== Cholesterol 7-desaturase (daf-36), Caenorhabditis elegans ==

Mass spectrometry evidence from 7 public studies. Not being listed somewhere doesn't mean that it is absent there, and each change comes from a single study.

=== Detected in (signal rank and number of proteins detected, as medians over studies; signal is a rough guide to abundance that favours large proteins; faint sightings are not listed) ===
intestine — #1100 of 2100 (1 study)
whole body — #3300 of 5700 (2 studies, 3100 to 3400)
L4 larva — #3900 of 6000 (1 study)

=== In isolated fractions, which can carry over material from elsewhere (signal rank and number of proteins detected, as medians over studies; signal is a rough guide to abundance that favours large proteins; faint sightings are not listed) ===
L4 larva, mitochondria — #1800 of 5900 (1 study)

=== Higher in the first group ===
vhl-1(ok161) mutant vs wild type — young adult Caenorhabditis elegans worms — 2.2-fold (n=3)

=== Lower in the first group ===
day 6 vs day 0, wild type — insoluble protein aggregates from Caenorhabditis elegans — quantified only in wt D0 (n=3)
ncl-1 RNAi vs control RNAi at adult day 2 — whole adult Caenorhabditis elegans worms fed E. coli HT115 — 1.6-fold (n=5)
ncl-1 RNAi vs control RNAi at adult day 12 — whole adult Caenorhabditis elegans worms fed E. coli HT115 — 1.9-fold (n=5)
adult day 12 vs adult day 2, both control RNAi — whole adult Caenorhabditis elegans worms fed E. coli HT115 — 3.8-fold (n=5)

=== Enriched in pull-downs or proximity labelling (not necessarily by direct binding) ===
SUTU-7::TurboID pull-down vs SEC-61.B TurboID control — streptavidin pull-downs of biotinylated proteins from whole L4/young adult Caenorhabditis elegans MP3 strain — 4.6-fold (n=3)
SUTU-7::TurboID pull-down in maco-1 mutant vs SEC-61.B TurboID control — streptavidin pull-downs of biotinylated proteins from whole L4/young adult Caenorhabditis elegans MP3 strain — 5.1-fold (n=3)

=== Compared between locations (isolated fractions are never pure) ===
gonad vs intestine, single-worm tissue — Caenorhabditis elegans — quantified only in intestine, 1 worm (n=6)
gonad vs intestine, tissue pooled from five worms — Caenorhabditis elegans — quantified only in intestine, 5 worms (n=4)